## Os07g0295800 (Os07g0295800 protein) in Oryza sativa

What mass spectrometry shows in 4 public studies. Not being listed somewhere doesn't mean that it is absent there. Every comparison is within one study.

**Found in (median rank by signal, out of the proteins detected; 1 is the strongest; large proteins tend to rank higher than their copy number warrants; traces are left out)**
* seed  no. 2700 of 6000 (1 study)
* leaf  no. 3200 of 7500 (3 studies, 2900 to 3700)
* seedling  no. 2500 of 4200 (1 study)